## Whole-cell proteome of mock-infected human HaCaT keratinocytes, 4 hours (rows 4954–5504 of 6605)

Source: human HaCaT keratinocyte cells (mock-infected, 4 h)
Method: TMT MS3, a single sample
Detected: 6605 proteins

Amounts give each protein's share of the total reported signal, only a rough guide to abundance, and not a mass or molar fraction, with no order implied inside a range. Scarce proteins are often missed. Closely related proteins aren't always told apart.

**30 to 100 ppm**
ACACB [O00763]
ACTR8 [Q9H981]
ADGRG6 [Q86SQ4]
ADPGK [Q9BRR6]
AFAP1 [Q8N556]
AGFG2 [O95081]
AGPAT5 [Q9NUQ2]
ANKRD50 [Q9ULJ7]
ANKRD52 [Q8NB46]
AP5M1 [Q9H0R1]
ARHGAP26 [Q9UNA1]
ARHGAP39 [Q9C0H5]
ARHGAP45 [Q92619]
ARL6IP4 [Q66PJ3]
ARL6IP5 [O75915]
ATP13A3 [Q9H7F0]
BAG1 [Q99933]
BARD1 [Q99728]
BCKDHA [P12694]
BLTP3A [Q6BDS2]
BUB1 [O43683]
C18orf21 [Q32NC0]
C1GALT1 [Q9NS00]
CAAP1 [Q9H8G2]
CABIN1 [Q9Y6J0]
CBX6 [O95503]
CD59 [P13987]
CHMP6 [Q96FZ7]
CLMN [Q96JQ2]
CLPP [Q16740]
CNNM3 [Q8NE01]
CNOT2 [Q9NZN8]
COG6 [Q9Y2V7]
COPS7B [Q9H9Q2]
CORO2A [Q92828]
CTSZ [Q9UBR2]
CYB5B [O43169]
CYB5R4 [Q7L1T6]
DCUN1D4 [Q92564]
DGLUCY [Q7Z3D6]
DHX32 [Q7L7V1]
DIABLO [Q9NR28]
DOCK6 [Q96HP0]
DPH1 [Q9BZG8]
DPH5 [Q9H2P9]
DVL1 [O14640]
EMC7 [Q9NPA0]
ERCC1 [P07992]
ERLEC1 [Q96DZ1]
FAM83F [Q8NEG4]
FOXO3 [O43524]
FRMD4A [Q9P2Q2]
FXN [Q16595]
GNPDA2 [Q8TDQ7]
GOLIM4 [O00461]
GOLPH3L [Q9H4A5]
GTPBP2 [Q9BX10]
HAUS2 [Q9NVX0]
HCFC2 [Q9Y5Z7]
HECTD3 [Q5T447]
HLCS [P50747]
HPF1 [Q9NWY4]
HYCC1 [Q9BYI3]
IFNGR1 [P15260]
IFRD2 [Q12894]
INTS2 [Q9H0H0]
JUNB [P17275]
KATNBL1 [Q9H079]
KDF1 [Q8NAX2]
KRIT1 [O00522]
KTI12 [Q96EK9]
LHPP [Q9H008]
LPCAT4 [Q643R3]
LZTR1 [Q8N653]
MAP2 [P11137]
MAP3K2 [Q9Y2U5]
MAPKAP1 [Q9BPZ7]
MIGA2 [Q7L4E1]
MRPL32 [Q9BYC8]
MRPL57 [Q9BQC6]
MSL1 [Q68DK7]
MTM1 [Q13496]
MTNAP1 [Q9BSJ5]
MXRA7 [P84157]
NAA40 [Q86UY6]
NGLY1 [Q96IV0]
OSMR [Q99650]
OVCA2 [Q8WZ82]
PAIP2 [Q9BPZ3]
PEPD [P12955]
PIP4P1 [Q86T03]
PKMYT1 [Q99640]
PKP4 [Q99569]
PLCD1 [P51178]
PLEKHA2 [Q9HB19]
POLB [P06746]
POMK [Q9H5K3]
PPIP5K1 [Q6PFW1]
PRKCI [P41743]
PRKCZ [Q05513]
PRPF38A [Q8NAV1]
PRTFDC1 [Q9NRG1]
R3HCC1L [Q7Z5L2]
RAB27A [P51159]
RAB5A [P20339]
RABL3 [Q5HYI8]
RASSF7 [Q02833]
RBM42 [Q9BTD8]
RELB [Q01201]
RGPD5 [Q99666]
RIMOC1 [A6NDU8]
RIPOR1 [Q6ZS17]
RMI2 [Q96E14]
RMND5A [Q9H871]
RNF2 [Q99496]
RRP7A [Q9Y3A4]
S100A4 [P26447]
SEC22A [Q96IW7]
SHARPIN [Q9H0F6]
SIX4 [Q9UIU6]
SKA2 [Q8WVK7]
SKAP2 [O75563]
SNX27 [Q96L92]
SRSF8 [Q9BRL6]
STK11IP [Q8N1F8]
SYF2 [O95926]
TCP11L1 [Q9NUJ3]
TDRKH [Q9Y2W6]
THSD4 [Q6ZMP0]
TMEM165 [Q9HC07]
TMEM192 [Q8IY95]
TMEM63A [O94886]
TMUB2 [Q71RG4]
TNFRSF10A [O00220]
TRAPPC4 [Q9Y296]
TRERF1 [Q96PN7]
TRIM21 [P19474]
TSTD1 [Q8NFU3]
UBE2Q1 [Q7Z7E8]
UBL7 [Q96S82]
UBN2 [Q6ZU65]
UBR3 [Q6ZT12]
WDR45B [Q5MNZ6]
WDR81 [Q562E7]
YJU2 [Q9BW85]
ZFYVE9 [O95405]

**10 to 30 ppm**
ABCB8 [Q9NUT2]
ABRAXAS1 [Q6UWZ7]
ABT1 [Q9ULW3]
ACAD10 [Q6JQN1]
ACOT13 [Q9NPJ3]
ACP2 [P11117]
ACTR5 [Q9H9F9]
ACTR6 [Q9GZN1]
ADGRE2 [Q9UHX3]
ADGRE5 [P48960]
AKAP10 [O43572]
AKR1C2 [P52895]
ALG1 [Q9BT22]
ALKBH6 [Q3KRA9]
ALS2CL [Q60I27]
AMER1 [Q5JTC6]
AMOTL2 [Q9Y2J4]
AMZ2 [Q86W34]
ANKRD10 [Q9NXR5]
ANKRD16 [Q6P6B7]
ANKRD22 [Q5VYY1]
AP5Z1 [O43299]
APOL6 [Q9BWW8]
APTX [Q7Z2E3]
ARB2A [Q8WUF8]
ARF4 [P18085]
ARL13B [Q3SXY8]
ARL2BP [Q9Y2Y0]
ARL6 [Q9H0F7]
ARMC10 [Q8N2F6]
ASMTL [O95671]
ATG14 [Q6ZNE5]
ATG7 [O95352]
ATP11B [Q9Y2G3]
ATP11C [Q8NB49]
ATP6AP2 [O75787]
ATP6V0A2 [Q9Y487]
ATP6V1G1 [O75348]
AVEN [Q9NQS1]
BCAT2 [O15382]
BCL9 [O00512]
BCS1L [Q9Y276]
BDP1 [A6H8Y1]
BEND3 [Q5T5X7]
BLOC1S3 [Q6QNY0]
BLOC1S5 [Q8TDH9]
BMP1 [P13497]
BMP2K [Q9NSY1]
BORA [Q6PGQ7]
BUD13 [Q9BRD0]
C1GALT1C1 [Q96EU7]
C1orf50 [Q9BV19]
C3 [P01024]
C6orf47 [O95873]
CACUL1 [Q86Y37]
CALB2 [P22676]
CAMLG [P49069]
CARNMT1 [Q8N4J0]
CASP1 [P29466]
CASP6 [P55212]
CBR4 [Q8N4T8]
CCDC51 [Q96ER9]
CD151 [P48509]
CD99 [P14209]
CDC42EP2 [O14613]
CDC6 [Q99741]
CDK4 [P11802]
CDK9 [P50750]
CDS2 [O95674]
CDT1 [Q9H211]
CEACAM20 [Q6UY09]
CELSR2 [Q9HCU4]
CENATAC [Q86UT8]
CEP128 [Q6ZU80]
CEP192 [Q8TEP8]
CERS2 [Q96G23]
CHM [P24386]
CHMP4A [Q9BY43]
CHTF8 [P0CG13]
CLASRP [Q8N2M8]
CMC4 [P56277]
CNNM2 [Q9H8M5]
CNOT11 [Q9UKZ1]
CNPY3 [Q9BT09]
COA5 [Q86WW8]
COMMD2 [Q86X83]
COMMD5 [Q9GZQ3]
CPAP [Q9HC77]
CRAMP1 [Q96RY5]
CUEDC2 [Q9H467]
CYP20A1 [Q6UW02]
CYP2S1 [Q96SQ9]
DAXX [Q9UER7]
DCP2 [Q8IU60]
DDA1 [Q9BW61]
DDX11 [Q96FC9]
DENND10 [Q8TCE6]
DENND3 [A2RUS2]
DESI2 [Q9BSY9]
DHX35 [Q9H5Z1]
DIS3L [Q8TF46]
DNAJA4 [Q8WW22]
DNAJB14 [Q8TBM8]
DNAJB2 [P25686]
DNAJC16 [Q9Y2G8]
DNPH1 [O43598]
DOP1A [Q5JWR5]
DPAGT1 [Q9H3H5]
DPH2 [Q9BQC3]
DPH7 [Q9BTV6]
DPM1 [O60762]
DUSP10 [Q9Y6W6]
DUSP12 [Q9UNI6]
DVL3 [Q92997]
DYNLL2 [Q96FJ2]
ELAVL2 [Q12926]
EMC2 [Q15006]
ENDOG [Q14249]
ENKD1 [Q9H0I2]
ENTPD7 [Q9NQZ7]
EPN2 [O95208]
ESCO1 [Q5FWF5]
ESPL1 [Q14674]
FAAH [O00519]
FADD [Q13158]
FAM210B [Q96KR6]
FBRS [Q9HAH7]
FBXO21 [O94952]
FBXO38 [Q6PIJ6]
FBXO45 [P0C2W1]
FCSK [Q8N0W3]
FGD3 [Q5JSP0]
FLYWCH2 [Q96CP2]
FN1 [P02751]
FOXJ2 [Q9P0K8]
FOXK2 [Q01167]
FPGT [O14772]
FRK [P42685]
FST [P19883]
GAB1 [Q13480]
GATAD1 [Q8WUU5]
GEMIN7 [Q9H840]
GEN1 [Q17RS7]
GIGYF1 [O75420]
GLB1L2 [Q8IW92]
GLUL [P15104]
GMEB1 [Q9Y692]
GOLGA7 [Q7Z5G4]
GON7 [Q9BXV9]
GPR180 [Q86V85]
GPS2 [Q13227]
GTF2H1 [P32780]
GTF2H3 [Q13889]
GTF2H4 [Q92759]
GTPBP6 [O43824]
GYG1 [P46976]
H6PD [O95479]
HAUS5 [O94927]
HAUS7 [Q99871]
HDAC4 [P56524]
HDAC7 [Q8WUI4]
HEATR6 [Q6AI08]
HINT3 [Q9NQE9]
HLA-C [P10321]
HPDL [Q96IR7]
HPGD [P15428]
HPS5 [Q9UPZ3]
IL10RB [Q08334]
INPP5A [Q14642]
INSR [P06213]
ISG15 [P05161]
JAGN1 [Q8N5M9]
JAK1 [P23458]
JPH2 [Q9BR39]
KANSL2 [Q9H9L4]
KAT2A [Q92830]
KAT6B [Q8WYB5]
KAT8 [Q9H7Z6]
KATNB1 [Q9BVA0]
KATNIP [O60303]
KCTD15 [Q96SI1]
KDM4A [O75164]
KEAP1 [Q14145]
KIAA2013 [Q8IYS2]
KLHL13 [Q9P2N7]
KMT2B [Q9UMN6]
KMT2C [Q8NEZ4]
L1CAM [P32004]
L3HYPDH [Q96EM0]
LAMTOR3 [Q9UHA4]
LCMT1 [Q9UIC8]
LDAH [Q9H6V9]
LETMD1 [Q6P1Q0]
LIN37 [Q96GY3]
LMBRD2 [Q68DH5]
LRCH1 [Q9Y2L9]
LRRC1 [Q9BTT6]
LYPLA1 [O75608]
LYRM7 [Q5U5X0]
LYST [Q99698]
MACROD1 [Q9BQ69]
MAP4K3 [Q8IVH8]
MAP4K4 [O95819]
MBLAC2 [Q68D91]
MBTPS1 [Q14703]
MCUB [Q9NWR8]
MECR [Q9BV79]
MED23 [Q9ULK4]
MED25 [Q71SY5]
MED29 [Q9NX70]
MFSD6 [Q6ZSS7]
MINPP1 [Q9UNW1]
MIS12 [Q9H081]
MKNK1 [Q9BUB5]
MLH3 [Q9UHC1]
MLLT10 [P55197]
MMP28 [Q9H239]
MOCOS [Q96EN8]
MOSPD1 [Q9UJG1]
MRPL23 [Q16540]
MRPL34 [Q9BQ48]
MRPL42 [Q9Y6G3]
MRPL55 [Q7Z7F7]
MRPS10 [P82664]
MRTFA [Q969V6]
MSTO1 [Q9BUK6]
MT1A [P04731]
MTFR2 [Q6P444]
MYC [P01106]
N4BP2 [Q86UW6]
N4BP3 [O15049]
NAB1 [Q13506]
NABP2 [Q9BQ15]
NANP [Q8TBE9]
NAPB [Q9H115]
NCS1 [P62166]
NDUFA13 [Q9P0J0]
NDUFAF8 [A1L188]
NDUFB6 [O95139]
NECAP1 [Q8NC96]
NMRK1 [Q9NWW6]
NOL12 [Q9UGY1]
NOTCH1 [P46531]
NSL1 [Q96IY1]
NUBP2 [Q9Y5Y2]
NUDT2 [P50583]
NUDT3 [O95989]
OMA1 [Q96E52]
OSBPL5 [Q9H0X9]
PABIR1 [Q96E09]
PARP12 [Q9H0J9]
PCBD1 [P61457]
PCBD2 [Q9H0N5]
PCGF6 [Q9BYE7]
PDCD2 [Q16342]
PDCD2L [Q9BRP1]
PEX5 [P50542]
PHKA2 [P46019]
PLAU [P00749]
PLCH1 [Q4KWH8]
POMP [Q9Y244]
POP4 [O95707]
PPP1R9A [Q9ULJ8]
PPP1R9B [Q96SB3]
PPP2R3A [Q06190]
PPP2R5A [Q15172]
PPRC1 [Q5VV67]
PRICKLE3 [O43900]
PRKACB [P22694]
PRXL2B [Q8TBF2]
PSG3 [Q16557]
PTCD2 [Q8WV60]
PTGES [O14684]
PTGS2 [P35354]
PWWP2A [Q96N64]
PYGO2 [Q9BRQ0]
R3HDM1 [Q15032]
RAB20 [Q9NX57]
RAB25 [P57735]
RAB3IP [Q96QF0]
RAD1 [O60671]
RAD51 [Q06609]
RAF1 [P04049]
RAPGEF1 [Q13905]
RASSF5 [Q8WWW0]
RAVER2 [Q9HCJ3]
RBL2 [Q08999]
RDH10 [Q8IZV5]
RIC8B [Q9NVN3]
RIN2 [Q8WYP3]
RNF126 [Q9BV68]
RNF175 [Q8N4F7]
RNF31 [Q96EP0]
RNF34 [Q969K3]
RPGR [Q92834]
SAMD4A [Q9UPU9]
SAYSD1 [Q9NPB0]
SCAMP3 [O14828]
SDSL [Q96GA7]
SEC11A [P67812]
SELENOH [Q8IZQ5]
SELENON [Q9NZV5]
SERGEF [Q9UGK8]
SFXN4 [Q6P4A7]
SGPP1 [Q9BX95]
SH3BP5L [Q7L8J4]
SIPA1L3 [O60292]
SIRT6 [Q8N6T7]
SLBP [Q14493]
SLC19A1 [P41440]
SLC25A11 [Q02978]
SLC25A19 [Q9HC21]
SLC44A1 [Q8WWI5]
SLC44A2 [Q8IWA5]
SLC4A7 [Q9Y6M7]
SLC9A7 [Q96T83]
SLF2 [Q8IX21]
SMAD4 [Q13485]
SMYD5 [Q6GMV2]
SNRNP27 [Q8WVK2]
SNX29 [Q8TEQ0]
SNX7 [Q9UNH6]
SOX7 [Q9BT81]
SP2 [Q02086]
SPRR1B [P22528]
SRSF10 [O75494]
SSR1 [P43307]
STARD10 [Q9Y365]
STK25 [O00506]
STX16 [O14662]
STX6 [O43752]
STX8 [Q9UNK0]
STXBP4 [Q6ZWJ1]
SYNE1 [Q8NF91]
TAF5L [O75529]
TAF6L [Q9Y6J9]
TANK [Q92844]
TAPBP [O15533]
TAPT1 [Q6NXT6]
TARBP1 [Q13395]
TATDN3 [Q17R31]
TAX1BP3 [O14907]
TBC1D10A [Q9BXI6]
TBC1D5 [Q92609]
TCHP [Q9BT92]
TEP1 [Q99973]
TEPSIN [Q96N21]
THEM6 [Q8WUY1]
TIMM22 [Q9Y584]
TIMM8B [Q9Y5J9]
TLL2 [Q9Y6L7]
TM9SF1 [O15321]
TMCO1 [Q9UM00]
TMED8 [Q6PL24]
TMEM185B [Q9H7F4]
TOMM7 [Q9P0U1]
TRAF6 [Q9Y4K3]
TRIM11 [Q96F44]
TRIM22 [Q8IYM9]
TRNAU1AP [Q9NX07]
TRPT1 [Q86TN4]
TSPAN15 [O95858]
TSR2 [Q969E8]
TTC39B [Q5VTQ0]
TTC5 [Q8N0Z6]
TTPAL [Q9BTX7]
TYW1 [Q9NV66]
UBAP1 [Q9NZ09]
UBE4B [O95155]
UBIAD1 [Q9Y5Z9]
UBL5 [Q9BZL1]
UCKL1 [Q9NWZ5]
UFSP2 [Q9NUQ7]
UNG [P13051]
UQCC5 [Q8WVI0]
USE1 [Q9NZ43]
USF2 [Q15853]
UXS1 [Q8NBZ7]
VKORC1L1 [Q8N0U8]
VMA12 [Q8N511]
VPS8 [Q8N3P4]
VRK3 [Q8IV63]
VTI1B [Q9UEU0]
WASF1 [Q92558]
WDR25 [Q64LD2]
WDR35 [Q9P2L0]
WDR41 [Q9HAD4]
WIPI2 [Q9Y4P8]
WWC1 [Q8IX03]
WWP2 [O00308]
XPR1 [Q9UBH6]
YAE1 [Q9NRH1]
YEATS4 [O95619]
YOD1 [Q5VVQ6]
YTHDF1 [Q9BYJ9]
ZBTB11 [O95625]
ZC3H3 [Q8IXZ2]
ZC3HAV1L [Q96H79]
ZDHHC20 [Q5W0Z9]
ZFP91 [Q96JP5]
ZFYVE26 [Q68DK2]
ZNF281 [Q9Y2X9]
ZNF346 [Q9UL40]
ZNF579 [Q8NAF0]
ZYG11B [Q9C0D3]